Title: Escherichia coli fnr (Fumarate and nitrate reduction regulatory protein)

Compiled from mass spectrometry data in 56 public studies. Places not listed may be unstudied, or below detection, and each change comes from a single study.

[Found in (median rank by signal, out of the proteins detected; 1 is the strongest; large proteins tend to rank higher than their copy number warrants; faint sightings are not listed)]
- cultured cells (Escherichia coli with Escherichia virus T7)	#720 of 2700 (1 study)
- cultured cells (Escherichia coli with Escherichia phage hildybeyeler)	#720 of 2400 (1 study)
- cultured cells	#730 of 1700 (43 studies, middle half 540 to 910)
- biofilm	#850 of 2100 (2 studies, 750 to 950)
- cultured cells (Escherichia coli with Eggerthella lenta)	#700 of 1300 (1 study)
- adhered cells	#650 of 1000 (1 study)

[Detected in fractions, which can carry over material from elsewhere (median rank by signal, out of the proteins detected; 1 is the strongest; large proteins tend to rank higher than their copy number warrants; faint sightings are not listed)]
- cultured cells, extracellular vesicles	#220 of 750 (1 study)
- cultured cells, membrane vesicles	#330 of 1500 (1 study)
- cultured cells, membrane vesicles, gradient fraction 10	#290 of 1100 (1 study)
- cultured cells, soluble high molecular weight fraction	#400 of 1800 (1 study)
- cultured cells, membrane vesicles, gradient fraction 8	#430 of 2000 (1 study)
- cultured cells, membrane vesicles, gradient fraction 7	#500 of 2000 (1 study)
- cultured cells, membrane vesicles, gradient fraction 11	#490 of 1900 (1 study)
- cultured cells, membranes	#600 of 2000 (1 study)

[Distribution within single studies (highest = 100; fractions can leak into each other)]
- fractions of cultured cells: membrane vesicles 100, membrane vesicles, gradient fraction 8 96, membrane vesicles, gradient fraction 10 83, membrane vesicles, gradient fraction 7 82, down to membrane vesicles, gradient fraction 3 52

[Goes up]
- aerobic vs anaerobic growth, wild type — uropathogenic Escherichia coli CFT073 cells grown in MOPS glucose minimal medium — 1.6x (n=3)
- aerobic vs anaerobic growth, wild type — Escherichia coli K-12 MG1655 cells grown in MOPS glucose minimal medium — 1.5x (n=3)
- 90 min outgrowth vs stationary phase (0 min) — Escherichia coli K-12 cells growing in LB — 6.4x (n=2)
- evolved K4Me2 vs K4e parental strain, during mevalonate production — engineered formatotrophic Escherichia coli K4 strains carrying the mevalonate pathway plasmid — 1.5x (n=4)
- EPEC-0 infection (2 h) vs uninfected — human SNU-C5 colorectal cancer cells — 8.2x (n=2)
- EPEC-1 infection (2 h) vs uninfected — human SNU-C5 colorectal cancer cells — 46x (n=2)
- EPEC-2 infection (2 h) vs uninfected — human SNU-C5 colorectal cancer cells — 36x (n=2)
- EPEC-1 TirAA infection (2 h) vs uninfected — human SNU-C5 colorectal cancer cells — 55x (n=2)

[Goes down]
- pta mutant vs wild type — Escherichia coli cells — 1.5x (n=3)
- editing-deficient IleRS vs wild-type IleRS, both with clpB deletion and norvaline added — Escherichia coli K-12 cells — 1.7x (n=4)
- early stationary phase vs exponential phase — Escherichia coli K-12 DH5α cells grown in M9LB medium — 1.5x (n=3)
- corramycin (0.125x MIC) vs DMSO — Escherichia coli ATCC 25922 cells grown in LB to early stationary phase — 1.5x (n=4)
- Resc4 expression vs natural metC expression — soluble fraction of E. coli delta metC cells grown in minimal medium to stationary phase — 2.2x (n=3)

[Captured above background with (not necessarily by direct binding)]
- RpoB-SPA pull-down vs untagged K12 mock pull-down — anti-FLAG pull-downs from Escherichia coli K12 lysate with TEV elution — 8.9x (n=3, technical repeats)
- probe A-PM-P2 50 µM vs DMSO — probe-labelled Escherichia coli K-12 cells, avidin pull-down — 5.6x (n=4)
- RpoC-3xFLAG pull-down vs no-FLAG control pull-down — anti-FLAG pull-downs from formaldehyde-crosslinked Escherichia coli MG1655 cultures — 2.1x (n=3)

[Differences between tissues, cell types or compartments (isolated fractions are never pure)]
- outer membrane vesicles vs parent whole bacteria — Escherichia coli cultured cells — quantified only in OMVs (n=3)